## Timm29 – Mitochondrial import inner membrane translocase subunit Tim29 in Mus musculus

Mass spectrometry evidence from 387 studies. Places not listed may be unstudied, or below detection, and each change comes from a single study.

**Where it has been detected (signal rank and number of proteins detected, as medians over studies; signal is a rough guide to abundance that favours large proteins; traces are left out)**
* primary neurons | rank 1400 of 9200 (1 study)
* dentate gyrus | rank 1000 of 3800 (2 studies, 610 to 1500)
* brown adipose tissue | rank 1300 of 4700 (8 studies, middle half 1200 to 1500)
* liver-recruited macrophages | rank 1300 of 4600 (1 study)
* intestinal epithelial cells | rank 1700 of 7300 (1 study)
* C2C12 myotubes | rank 1700 of 5300 (2 studies, 1500 to 1800)
* left ventricle | rank 1600 of 4800 (5 studies, 1200 to 1900)
* corpus callosum | rank 1700 of 5100 (2 studies, 1400 to 1900)
* adipose tissue | rank 1900 of 6500 (1 study)
* frontal cortex | rank 1600 of 4200 (1 study)
* Y1 cells | rank 1400 of 3400 (1 study)
* Purkinje cells | rank 1300 of 2600 (1 study)
* hypothalamus | rank 2000 of 6200 (6 studies, 750 to 2300)
* heart | rank 1700 of 4400 (23 studies, middle half 1400 to 2100)
* cardiomyocytes | rank 1600 of 3900 (2 studies, 870 to 2300)
* left atrium | rank 1900 of 5300 (2 studies, 1200 to 2500)
* mixed forebrain culture | rank 1500 of 3300 (1 study)
* right atrium | rank 1900 of 5500 (2 studies, 1300 to 2500)
* hippocampus | rank 1800 of 4500 (31 studies, middle half 1600 to 2000)
* right ventricle | rank 1900 of 4900 (3 studies, 1400 to 1900)
* skeletal muscle fibers | rank 1100 of 1800 (1 study)
* cerebral cortex | rank 2000 of 5400 (12 studies, middle half 1700 to 2300)
* Pfa1 cells | rank 1700 of 4100 (1 study)
* intestinal crypts | rank 1700 of 3800 (2 studies, 1600 to 1700)
* brain | rank 2100 of 5800 (31 studies, middle half 1800 to 2800)
* heart left ventricle | rank 1900 of 4600 (4 studies, 1300 to 3200)
* colon epithelium (Mus musculus with Citrobacter rodentium) | rank 2300 of 6300 (1 study)
* Neuro-2a cells | rank 2100 of 5200 (4 studies, 1200 to 2400)
* hepatoma cells | rank 2700 of 8600 (1 study)
* dentate gyrus granule cell layer | rank 1800 of 3700 (1 study)
* hippocampal neurons | rank 2500 of 7300 (2 studies, 2000 to 3100)
* olfactory bulb | rank 1700 of 3200 (2 studies, 1400 to 2000)
* soleus muscle | rank 2100 of 4900 (4 studies, 1900 to 2500)
* cerebellum | rank 2400 of 6500 (4 studies, 2300 to 3000)
* neural progenitor cells | rank 2400 of 6300 (1 study)
* cortical neurons | rank 2500 of 6500 (4 studies, 2100 to 4400)
* glomerulus | rank 2700 of 7400 (2 studies, 2500 to 2800)
* pancreatic islets | rank 2900 of 8400 (3 studies, 2800 to 3300)
* IMG microglial cells | rank 2800 of 7700 (2 studies, 2200 to 3300)
* striatum | rank 2400 of 5700 (5 studies, 1600 to 4100)
* medial prefrontal cortex | rank 1600 of 2400 (1 study)
* peritoneal macrophages | rank 2600 of 6800 (1 study)
* immortalized bone marrow-derived macrophages | rank 2400 of 5700 (2 studies, 2400 to 2500)
* cultured hippocampal neurons | rank 2200 of 4400 (1 study)
* reprogrammed hepatocytes | rank 2100 of 3800 (1 study)
* kidney | rank 2600 of 5700 (17 studies, middle half 2000 to 2900)
* heart infarct border zone | rank 1900 of 2900 (1 study)
* hippocampal CA pyramidal cell layer | rank 2100 of 3800 (1 study)
* pancreas | rank 3000 of 7400 (2 studies, 2800 to 3200)
* spinal cord | rank 2500 of 5300 (2 studies, 2200 to 2800)
* visceral adipose tissue | rank 3300 of 8700 (1 study)
* thalamus | rank 3300 of 8800 (1 study)
* brain endothelial cells | rank 2600 of 5500 (3 studies, 2300 to 2800)
* subcutaneous adipose tissue | rank 3300 of 8700 (1 study)
* colon (Mus musculus with Citrobacter rodentium) | rank 2500 of 4700 (1 study)
* astrocytes | rank 3000 of 6800 (2 studies, 2700 to 3300)
* intestinal organoids | rank 2700 of 5300 (2 studies, 2300 to 3000)
* forebrain | rank 3200 of 7600 (1 study)
* activated B cells | rank 3300 of 7800 (2 studies, 3200 to 3400)
* muscle-tendon junction | rank 2200 of 3400 (1 study)
* Ba/F3 cells | rank 2700 of 5300 (2 studies, 2500 to 3000)
* retina | rank 2900 of 6100 (5 studies, 2500 to 3200)
* immortalized macrophages | rank 2700 of 4900 (1 study)
* blastocyst | rank 2700 of 5200 (2 studies, 2400 to 3100)
* kidney tubules | rank 3000 of 6100 (2 studies, 2500 to 3500)
* liver | rank 2900 of 5700 (46 studies, middle half 2500 to 3500)
* spinal cord macrophages | rank 3500 of 8400 (1 study)
* fetal liver HSPCs | rank 2400 of 3800 (1 study)
* cortico-hippocampal neurons | rank 2400 of 3800 (1 study)
* CGR8 cells | rank 3000 of 6000 (1 study)
* hepatocytes | rank 3300 of 7100 (2 studies, 2600 to 4000)
* prefrontal cortex | rank 3100 of 6200 (3 studies, 2400 to 3300)
* cortical neurons (Mus musculus with West Nile virus) | rank 2700 of 4800 (1 study)
* primary hepatocytes | rank 2800 of 4900 (2 studies, 2400 to 3100)
* pericytes | rank 2800 of 5000 (1 study)
* skeletal muscle | rank 2600 of 4200 (6 studies, 1100 to 4200)
* cortex | rank 2600 of 4200 (3 studies, 790 to 2700)
* hematopoietic progenitor cells | rank 3200 of 6600 (1 study)
* small cell lung cancer cells | rank 3000 of 5700 (1 study)
* spermatogonia | rank 3500 of 7300 (1 study)
* CD4+ T cells | rank 3300 of 6700 (4 studies, 3000 to 3700)
* γδT17 cells | rank 3200 of 6100 (1 study)
* pluripotent stem cells | rank 3400 of 7000 (1 study)
* naive CD4+ T cells | rank 2800 of 4500 (1 study)
* Hoxb8 progenitor cells | rank 2800 of 4800 (1 study)
* gonadal white adipocytes | rank 3600 of 7600 (1 study)
* spinal cord neural stem cells | rank 3000 of 5400 (1 study)
* C2C12 cells | rank 3200 of 6100 (2 studies, 2300 to 4200)
* retinal progenitor cells | rank 2900 of 4700 (1 study)
* round spermatids | rank 3500 of 7000 (1 study)
* tendon | rank 2500 of 3600 (1 study)
* BV-2 cells | rank 3300 of 6200 (3 studies, 3000 to 4000)
* primary myoblasts | rank 3000 of 5000 (2 studies, 2200 to 3800)
* quadriceps muscle | rank 2900 of 4700 (2 studies, 2800 to 3100)
* CD8+ T cells | rank 3500 of 6800 (10 studies, middle half 3000 to 3800)
* activated CD4+ T cells | rank 2900 of 4600 (2 studies, 2600 to 3200)
* RAW264.7 cells | rank 3300 of 5700 (2 studies, 3000 to 3600)
* embryonic cerebral cortex | rank 3400 of 6200 (2 studies, 3100 to 3700)
* embryonic stem cells | rank 3300 of 5700 (10 studies, middle half 3100 to 3800)
* LM3 cells | rank 3300 of 5800 (1 study)
* dorsal root ganglion | rank 4000 of 7900 (3 studies, 3100 to 4000)
* nucleus accumbens | rank 3300 of 5400 (1 study)
* J774A.1 cells | rank 3500 of 5900 (1 study)
* cardiac outflow tract | rank 3500 of 6200 (1 study)
* splenic red pulp macrophages | rank 3600 of 6400 (1 study)
* small intestine epithelium | rank 3200 of 4900 (1 study)
* fibroblasts | rank 4100 of 7900 (1 study)
* microglia | rank 3800 of 6700 (6 studies, 2500 to 4000)
* intestine | rank 4200 of 8000 (1 study)
* Paneth cells (Mus musculus with Salmonella enterica) | rank 3200 of 4600 (1 study)
* marginal zone B cells | rank 3300 of 4900 (1 study)
* splenic marginal zone B cells | rank 3300 of 4900 (1 study)
* NIH-3T3 cells | rank 3900 of 6800 (1 study)
* spleen | rank 4300 of 8100 (7 studies, 2100 to 5000)
* B cells | rank 3700 of 6000 (1 study)
* bone marrow-derived macrophages | rank 4000 of 7100 (4 studies, 3900 to 4700)
* cancer-associated fibroblasts | rank 3600 of 5500 (1 study)
* BMA3.1A7 cells | rank 3600 of 5500 (1 study)
* blood progenitor cells | rank 4400 of 8300 (1 study)
* sciatic nerve | rank 4100 of 7000 (3 studies, 3700 to 4900)
* Th2 cells | rank 4100 of 7200 (2 studies, 3700 to 4600)
* proximal colon | rank 3800 of 5900 (1 study)
* neural stem cells | rank 4000 of 6500 (2 studies, 2700 to 5200)
* embryonic fibroblasts | rank 4100 of 6900 (9 studies, middle half 4000 to 4400)
* colon | rank 4800 of 9400 (2 studies, 4000 to 5600)
* diaphragm | rank 3900 of 6100 (1 study)
* ileum | rank 3900 of 6100 (1 study)
* epididymal white adipose tissue | rank 4100 of 6700 (2 studies, 3600 to 4700)
* pancreatic cancer cells | rank 4200 of 7100 (1 study)
* AML cells | rank 3800 of 5600 (1 study)
* Hepa 1-6 cells | rank 4500 of 7800 (1 study)
* cytotoxic T cells | rank 4200 of 6800 (2 studies, 3900 to 4500)
* distal colon | rank 4000 of 6000 (1 study)
* stomach | rank 4600 of 8000 (2 studies, 4500 to 4800)
* B16-F10 cells | rank 4500 of 7400 (1 study)
* colon epithelial cells | rank 4500 of 7300 (2 studies, 4400 to 4600)
* blood myeloid cells | rank 4100 of 6000 (1 study)
* femur | rank 4200 of 6200 (1 study)
* lung | rank 4800 of 7900 (5 studies, 1700 to 5700)
* spermatocytes | rank 4500 of 7000 (1 study)
* ovary | rank 4500 of 6900 (2 studies, 3900 to 5100)
* muscle stem cells | rank 4500 of 6900 (1 study)
* MutuDC cells | rank 4400 of 6400 (1 study)
* NSC-34 cells | rank 4300 of 6300 (1 study)
* anterior presomitic mesoderm | rank 4800 of 7500 (1 study)
* somites | rank 4800 of 7500 (1 study)
* T cells | rank 4800 of 7400 (1 study)
* MIN6 cells | rank 5100 of 8300 (1 study)
* hippocampal graft (Homo sapiens with Mus musculus) | rank 5000 of 7600 (1 study)
* cultured microglia | rank 4800 of 7000 (1 study)
* thymus | rank 5100 of 7900 (2 studies, 4900 to 5300)
* posterior presomitic mesoderm | rank 4900 of 7400 (1 study)
* spinal cord stem cell cultures | rank 5000 of 7700 (1 study)
* kidney glomerulus | rank 5400 of 8800 (1 study)
* large intestine | rank 5000 of 7300 (1 study)
* thoracic aorta | rank 5400 of 7900 (1 study)
* testis | rank 5800 of 8600 (1 study)
* glomeruli | rank 6400 of 9700 (1 study)

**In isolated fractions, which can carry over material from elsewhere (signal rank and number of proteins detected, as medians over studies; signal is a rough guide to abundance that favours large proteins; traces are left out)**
* prefrontal cortex, synaptic membranes | rank 560 of 3100 (1 study)
* heart, mitochondria | rank 520 of 2200 (2 studies, 370 to 670)
* brain, mitochondria | rank 590 of 2500 (2 studies, 380 to 790)
* hippocampus, synaptic membranes | rank 700 of 2900 (1 study)
* striatum, synaptic membranes | rank 670 of 2400 (1 study)
* brown adipocytes, mitochondria | rank 800 of 3200 (1 study)
* skeletal muscle, soluble fraction | rank 780 of 3100 (1 study)
* brain and spinal cord, myelin | rank 980 of 4400 (1 study)
* heart, membranes | rank 960 of 3800 (2 studies, 590 to 1300)
* hippocampus, synaptosomes | rank 1500 of 8100 (1 study)
* brown adipose tissue, mitochondria | rank 1200 of 4300 (1 study)
* cerebral cortex, synaptosomes | rank 1700 of 8100 (1 study)
* mesothelial cells, membranes | rank 1500 of 6000 (1 study)
* bone marrow, membranes | rank 1900 of 8500 (1 study)

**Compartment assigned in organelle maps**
* mitochondrion | cortical neurons, primary neurons, liver, E14TG2a cells, RAW264.7 cells

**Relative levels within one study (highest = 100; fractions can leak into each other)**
* kidney 100, lung 21, spleen 13, thymus 4
* BV-2 cells 100, microglia 56, cultured microglia 23
* brain 100, kidney 82, liver 56
* brain 100, heart 50, large intestine 24, stomach 21, down to lung 13
* dorsal spinal cord 100, dorsal root ganglion 27, sciatic nerve 23, paw skin 18
* fractions of 4T1 cells: blebbisomes 100, 2800 g pellet 94, motile vesicles 42, large extracellular vesicles 18

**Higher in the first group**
* primary B cells from mouse lymph nodes, activated in culture | LPS + IL-4 stimulation vs naive | 1.6× (n=3)
* primary B cells from mouse lymph nodes | activated vs naive | 2× (n=3)
* B cells purified from lymph nodes of adult C57BL/6 mice | anti-IgM + anti-CD40 + IL-4 (40 h) vs naive | 1.5× (n=3)
* B cells purified from lymph nodes of adult C57BL/6 mice | anti-IgM + IL-4 (40 h) vs naive | 1.5× (n=3)
* brain of C57BL/6J mice | 4 weeks vs 1 week of age | 1.9× (n=9)
* crude mitochondrial fraction from brown adipose tissue of adult mice | cold (6 °C) for 7 days vs thermoneutrality (30 °C) | quantified only in cold 7 d (n=3)
* primary CD4+ T cells from mice transduced with an empty vector | CD3/CD28 activation for 24 h vs non-stimulated, empty vector | 1.6× (n=4)
* primary CD4+ T cells from mice transduced with an empty vector | CD3/CD28 activation for 48 h vs non-stimulated, empty vector | 1.9× (n=4)
* CD8 T cells from spleen of mice | Ant2 knockout vs wild type | quantified only in Ant2 knockout (n=5)
* gastrocnemius muscle of adult male mice | COX10 knockout vs wild type | 1.8× (n=3)
* mouse embryonic stem cell-derived gastruloids | 120 h vs 0 h | 1.6× (n=3)
* ultrapure mitochondria isolated from hearts of 17-week-old mice | Ssbp1 knockout vs control | 1.7× (n=5)
* Percoll-purified mitochondria from hearts of mice | Tfam knockout vs control | 1.9× (n=2)
* immortalized bone-marrow-derived macrophages from mice | transfected Kdo2-lipid A (1 ng/mL, 24 h) vs untreated | 3.2× (n=3)
* immortalized bone-marrow-derived macrophages from mice | Pam3CSK4 priming then transfected Kdo2-lipid A vs untreated | 3.3× (n=3)
* immortalized bone-marrow-derived macrophages from mice | Pam3CSK4 priming then transfected lipid IVa vs untreated | 3.9× (n=3)
* kidney of C57BL/6J mice | 4 weeks vs 1 week of age | 2.2× (n=10)
* liver tissue of adult male C57BL/6N mice on a chow diet | IMT vs vehicle, both on a chow diet | 1.6× (n=3)
* liver tissue of adult male C57BL/6N mice on a high-fat diet | IMT vs vehicle, both on a high-fat diet | 1.7× (n=3)
* ultrapure mitochondria isolated from liver of adult male C57BL/6N mice on a chow diet | IMT vs vehicle, both on a chow diet | 1.7× (n=3)
* ultrapure mitochondria isolated from liver of adult male C57BL/6N mice on a high-fat diet | IMT vs vehicle, both on a high-fat diet | 1.9× (n=3)
* liver of mice | liver-specific Lonp1 knockout vs wild type | 2.1× (n=3)
* distant normal liver tissue of mice with hepatocellular carcinoma | HCC recurrence vs no recurrence | 2.5× (n=7)
* mouse NIH-3T3 fibroblasts | valinomycin vs vehicle | quantified only in Valinomycin (n=3)
* primary hepatocytes isolated from liver of adult male C57BL/6NTac mice and 2D-cultured vs liver of adult male C57BL/6NTac mice | 24 h 2D culture of primary hepatocytes vs whole liver | 5.7× (n=8)
* subcutaneous white adipose tissue of male C57BL/6J mice | cold (5 °C) vs thermoneutral (30 °C), 3 weeks | 3.3× (n=5)
* testis of 21-month-old male C57BL/6J mice | young plasma sEV injection vs PBS injection | 1.4× (n=4)

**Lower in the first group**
* in vitro activated cytotoxic T lymphocytes from mouse, maintained in IL-2 | Usp30 knockout vs wild type, IL-2 maintained | 5.8× (n=4)
* in vitro activated cytotoxic T lymphocytes from mouse, maintained in IL-2 | Usp30 knockout vs wild type, both restimulated with anti-CD3 for 4.5 h | 5.3× (n=4)
* mouse E14Tg2a embryonic stem cells | serum/LIF steady state vs 2iL ground state | 1.5× (n=3)
* heart tissue of mice | heterozygous Chchd10 mutant knock-in vs wild type | 1.3× (n=4)
* NP-40 soluble fraction of left ventricles of 14-17 week old mice | Rbm20 P635L knock-in vs wild type | 1.3× (n=6)
* NP-40 soluble fraction of left ventricles of 14-17 week old mice | Rbm20 R636Q knock-in vs wild type | 1.4× (n=6)
* immortalized mouse macrophages with CRISPR MARCKS knockout | LPS (24 h) vs untreated, in MARCKS knockout cells | 1.5× (n=3)
* kidney of adult mice | unilateral ureteral obstruction vs sham operation | quantified only in Sham (n=5)
* right ventricle of mice | Pkp2 conditional knockout vs control | 1.3× (n=5)

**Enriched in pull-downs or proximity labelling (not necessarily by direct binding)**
* streptavidin pull-downs of mitochondrial proximity-labeled proteins from dissociated kidney cells of healthy C57BL/6 mice | photocatalyst CAT-S labeling vs no-catalyst control | 4.9× (n=3)
* antibody-guided proximity-labeling pull-downs from mouse RAW264.7 macrophage cells | SSBP1 antibody vs PABPC1 antibody | 2.5× (n=3)

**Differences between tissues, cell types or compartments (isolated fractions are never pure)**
* extracellular vesicles from mouse 4T1 breast cancer cells | MoVes vs large EVs | 2× higher (n=3)
* Mus musculus | isolated brain endothelial cells vs full brain tissue | 2.1× lower (n=4)
* Mus musculus synaptic membranes | cerebellum vs hippocampus, males | 2.1× lower (n=4)
* Mus musculus | dorsal spinal cord vs dorsal root ganglia | 3.6× higher (n=6)
* Mus musculus nuclear extract | kidney vs liver, ZT10 | 1.7× higher (n=3)
* heart tissue of mice | left atrium vs left ventricle | 1.5× lower (n=3)
* Mus musculus | liver vs brain | 1.8× lower (n=2)
* Mus musculus | lung vs kidney | 5.5× lower (n=3)
* heart tissue of mice | right atrium vs right ventricle | 1.6× lower (n=3)
* Mus musculus | thymus vs spleen | 3.7× lower (n=3)